== NCU03786 (Serine/threonine-protein phosphatase 2A 56 kDa regulatory subunit), Neurospora crassa [Q7S7P2] ==

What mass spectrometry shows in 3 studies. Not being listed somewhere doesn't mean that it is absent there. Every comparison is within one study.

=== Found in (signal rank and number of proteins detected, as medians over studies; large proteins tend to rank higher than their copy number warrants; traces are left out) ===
• mycelium — no. 1100 of 3600 (1 study)
• cultured cells — no. 1200 of 3200 (2 studies, 1100 to 1300)
• conidia — no. 1400 of 3600 (1 study)